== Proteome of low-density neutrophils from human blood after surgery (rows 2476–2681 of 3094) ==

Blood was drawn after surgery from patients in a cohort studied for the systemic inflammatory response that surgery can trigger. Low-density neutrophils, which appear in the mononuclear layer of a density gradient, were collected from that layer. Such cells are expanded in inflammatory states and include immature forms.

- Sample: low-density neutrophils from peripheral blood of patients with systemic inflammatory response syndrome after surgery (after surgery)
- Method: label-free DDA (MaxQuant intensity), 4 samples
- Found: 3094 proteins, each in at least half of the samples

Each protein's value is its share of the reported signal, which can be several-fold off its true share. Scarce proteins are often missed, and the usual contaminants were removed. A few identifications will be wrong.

2476. SYNGR1  7.5 ppm
2477. VSIR  7.5 ppm, seen in 3 of 4
2478. ABHD10  7.5 ppm, seen in 3 of 4
2479. PSAT1  7.5 ppm
2480. SON  7.5 ppm, seen in 3 of 4
2481. CD14  7.4 ppm
2482. PCIF1  7.4 ppm, seen in 3 of 4
2483. MGMT  7.4 ppm, seen in 2 of 4
2484. DYNLRB1/DYNLRB2  7.4 ppm, seen in 2 of 4
2485. NADK2  7.4 ppm
2486. VPS39  7.4 ppm
2487. GLS  7.4 ppm
2488. TCEAL3  7.4 ppm
2489. HTATIP2  7.3 ppm, seen in 3 of 4
2490. NUMB  7.3 ppm, seen in 2 of 4
2491. PIP4P1  7.3 ppm
2492. ARMT1  7.3 ppm, seen in 3 of 4
2493. TXNIP  7.3 ppm, seen in 2 of 4
2494. NAT1  7.3 ppm, seen in 3 of 4
2495. NSDHL  7.3 ppm, seen in 3 of 4
2496. CDK5  7.3 ppm
2497. PARP14  7.3 ppm
2498. ABHD17B  7.3 ppm, seen in 3 of 4
2499. DPP9  7.3 ppm
2500. TIMM8A  7.3 ppm
2501. ZAP70  7.2 ppm, seen in 2 of 4
2502. HINT3  7.2 ppm, seen in 3 of 4
2503. KDM1A  7.2 ppm, seen in 3 of 4
2504. MICU1  7.2 ppm, seen in 3 of 4
2505. SPTLC2  7.2 ppm
2506. IFT27  7.2 ppm
2507. ACOT2/ACOT1  7.2 ppm, seen in 3 of 4
2508. NUBP1  7.2 ppm
2509. TRNT1  7.1 ppm, seen in 3 of 4
2510. SNAP29  7.1 ppm, seen in 3 of 4
2511. TP53I11  7.1 ppm, seen in 2 of 4
2512. PTPRE  7.1 ppm
2513. VPS33B  7 ppm
2514. MGAT1  7 ppm, seen in 3 of 4
2515. MTMR3  7 ppm
2516. ATM  7 ppm
2517. QPCT  7 ppm
2518. TGFB1  7 ppm, seen in 3 of 4
2519. RHOT2  7 ppm, seen in 3 of 4
2520. CSNK1A1/CSNK1A1L  7 ppm
2521. NLRX1  6.9 ppm, seen in 3 of 4
2522. FIP1L1  6.9 ppm
2523. NUDT4  6.9 ppm, seen in 3 of 4
2524. HBB  6.9 ppm, seen in 2 of 4
2525. LRRFIP2  6.9 ppm, seen in 2 of 4
2526. TBC1D9B  6.9 ppm, seen in 3 of 4
2527. LANCL2  6.9 ppm, seen in 2 of 4
2528. LGALS9  6.9 ppm, seen in 3 of 4
2529. RANBP9  6.9 ppm, seen in 3 of 4
2530. AKR1C2/AKR1C1  6.9 ppm, seen in 2 of 4
2531. OSBPL1A  6.8 ppm, seen in 3 of 4
2532. CRYZ  6.8 ppm
2533. FAR2  6.8 ppm, seen in 3 of 4
2534. BMX  6.7 ppm, seen in 2 of 4
2535. THUMPD1  6.7 ppm, seen in 3 of 4
2536. AGTPBP1  6.7 ppm, seen in 3 of 4
2537. NPL  6.7 ppm, seen in 3 of 4
2538. CTDP1  6.6 ppm, seen in 3 of 4
2539. GGPS1  6.6 ppm
2540. PEX19/DCAF8  6.6 ppm
2541. PELP1  6.6 ppm
2542. NCAPG  6.6 ppm
2543. NFU1  6.6 ppm
2544. IGSF6  6.6 ppm, seen in 3 of 4
2545. COMMD8  6.6 ppm
2546. TP53I3  6.6 ppm, seen in 3 of 4
2547. TUBB2B/TUBB2A  6.6 ppm, seen in 2 of 4
2548. NUP153  6.6 ppm
2549. SNUPN  6.6 ppm, seen in 2 of 4
2550. FGD4  6.5 ppm
2551. OSBPL9  6.5 ppm
2552. SRA1  6.5 ppm
2553. BDH1  6.5 ppm
2554. RABIF  6.5 ppm, seen in 2 of 4
2555. MDC1  6.4 ppm
2556. ACSL4  6.4 ppm
2557. UBE3A  6.4 ppm, seen in 3 of 4
2558. TNIP2  6.4 ppm, seen in 3 of 4
2559. NUP85  6.4 ppm, seen in 3 of 4
2560. IPO9  6.4 ppm
2561. PTPN23  6.3 ppm, seen in 3 of 4
2562. MRPL46  6.3 ppm, seen in 3 of 4
2563. TMEM50B  6.3 ppm, seen in 3 of 4
2564. ABHD5  6.3 ppm
2565. EEFSEC  6.2 ppm, seen in 2 of 4
2566. WASHC2A  6.2 ppm
2567. CHAMP1  6.2 ppm, seen in 2 of 4
2568. CPVL  6.2 ppm, seen in 3 of 4
2569. RAVER1  6.2 ppm, seen in 3 of 4
2570. STAM  6.1 ppm
2571. PFKP  6.1 ppm, seen in 2 of 4
2572. WDR91  6.1 ppm
2573. XRN1  6.1 ppm
2574. IDH3G  6.1 ppm
2575. MCMBP  6.1 ppm
2576. USP4  6.1 ppm, seen in 3 of 4
2577. CCDC91  6 ppm, seen in 3 of 4
2578. OAT  6 ppm, seen in 3 of 4
2579. EHD4  6 ppm
2580. TTR  6 ppm, seen in 3 of 4
2581. SORD  6 ppm, seen in 3 of 4
2582. ACOT9  6 ppm, seen in 3 of 4
2583. LZIC  5.9 ppm, seen in 2 of 4
2584. RSRC2  5.9 ppm
2585. NUP107  5.9 ppm
2586. EML3  5.9 ppm, seen in 3 of 4
2587. SRPK2  5.9 ppm
2588. DHX16  5.8 ppm
2589. MEGF9  5.8 ppm, seen in 3 of 4
2590. ETV6  5.8 ppm, seen in 3 of 4
2591. LILRB3  5.8 ppm
2592. DGAT1  5.8 ppm
2593. MMP25  5.8 ppm, seen in 3 of 4
2594. JUP  5.7 ppm, seen in 2 of 4
2595. SYNE3  5.7 ppm, seen in 3 of 4
2596. P4HA1  5.7 ppm
2597. CLASP2  5.7 ppm
2598. CRYL1  5.7 ppm, seen in 2 of 4
2599. CHERP  5.7 ppm, seen in 3 of 4
2600. COMMD10  5.7 ppm, seen in 3 of 4
2601. MOSPD2  5.7 ppm, seen in 2 of 4
2602. MRPS18B  5.7 ppm, seen in 3 of 4
2603. IWS1  5.7 ppm, seen in 3 of 4
2604. MTREX  5.6 ppm, seen in 3 of 4
2605. ORM2  5.6 ppm
2606. CAMKK2  5.6 ppm
2607. MRPL1  5.6 ppm
2608. NMNAT1  5.6 ppm, seen in 2 of 4
2609. TPMT  5.6 ppm, seen in 2 of 4
2610. KIF15  5.5 ppm, seen in 3 of 4
2611. ARHGAP18  5.5 ppm, seen in 3 of 4
2612. TYROBP  5.5 ppm, seen in 3 of 4
2613. TRABD  5.5 ppm
2614. STAU1  5.5 ppm, seen in 3 of 4
2615. MINDY1  5.5 ppm
2616. GBA1  5.5 ppm
2617. BOD1L1  5.4 ppm, seen in 3 of 4
2618. C8B  5.4 ppm, seen in 2 of 4
2619. NBAS  5.4 ppm
2620. CD48  5.4 ppm, seen in 2 of 4
2621. SLC27A3  5.4 ppm, seen in 3 of 4
2622. KIF2A  5.4 ppm, seen in 2 of 4
2623. RAB24  5.4 ppm, seen in 2 of 4
2624. NDUFA13  5.4 ppm, seen in 3 of 4
2625. ITPR2  5.4 ppm
2626. EMC3  5.3 ppm
2627. DPF2  5.3 ppm
2628. BICD2  5.3 ppm, seen in 3 of 4
2629. TACC3  5.3 ppm, seen in 2 of 4
2630. ABCF2  5.3 ppm
2631. ABL1/ABL2  5.3 ppm, seen in 2 of 4
2632. VPS13A  5.3 ppm
2633. WTAP  5.3 ppm
2634. COMMD1  5.2 ppm, seen in 3 of 4
2635. CYLD  5.2 ppm, seen in 3 of 4
2636. ASMTL  5.2 ppm, seen in 3 of 4
2637. DYNC1LI2  5.2 ppm
2638. STX18  5.2 ppm
2639. MON1B  5.2 ppm, seen in 3 of 4
2640. CIAO2A  5.2 ppm, seen in 3 of 4
2641. SRGAP2/SRGAP2B/SRGAP2C  5.2 ppm
2642. OSBPL2  5.2 ppm, seen in 3 of 4
2643. WDFY4  5.1 ppm
2644. PLEKHF2  5.1 ppm, seen in 3 of 4
2645. BRAF/RAF1  5.1 ppm, seen in 2 of 4
2646. RNASEL  5.1 ppm
2647. ATP6AP2  5.1 ppm, seen in 2 of 4
2648. POLR2D  5.1 ppm
2649. MRPL9  5.1 ppm, seen in 3 of 4
2650. NOP2  5.1 ppm, seen in 3 of 4
2651. ALG5  5.1 ppm, seen in 3 of 4
2652. CUL5  5.1 ppm, seen in 3 of 4
2653. ZFR  5.1 ppm
2654. CRYBG1  5 ppm, seen in 3 of 4
2655. SIGLEC9  5 ppm
2656. RTF1  5 ppm, seen in 3 of 4
2657. ATL2  5 ppm
2658. DOK1  5 ppm, seen in 2 of 4
2659. CLEC4D  5 ppm, seen in 3 of 4
2660. CSF2RA  5 ppm
2661. USP48  5 ppm
2662. MARK3  5 ppm
2663. IPO4  5 ppm
2664. IGHA1/IGHA2  5 ppm, seen in 2 of 4
2665. SQSTM1  5 ppm, seen in 3 of 4
2666. RFC5  4.9 ppm, seen in 3 of 4
2667. ASPSCR1  4.9 ppm, seen in 3 of 4
2668. ARMCX3  4.9 ppm, seen in 3 of 4
2669. HMGN1  4.9 ppm, seen in 3 of 4
2670. NDUFB1  4.9 ppm, seen in 3 of 4
2671. TRIP13  4.9 ppm, seen in 3 of 4
2672. BRWD1/PHIP  4.8 ppm, seen in 3 of 4
2673. SYNJ2  4.8 ppm, seen in 2 of 4
2674. ATG4B  4.8 ppm, seen in 3 of 4
2675. NRBF2  4.8 ppm, seen in 2 of 4
2676. ATXN3  4.8 ppm, seen in 2 of 4
2677. TLR8  4.8 ppm, seen in 3 of 4
2678. HSP90AB4P  4.8 ppm, seen in 3 of 4
2679. PSMB5  4.8 ppm, seen in 3 of 4
2680. ASRGL1  4.8 ppm, seen in 3 of 4
2681. WDR77  4.7 ppm, seen in 2 of 4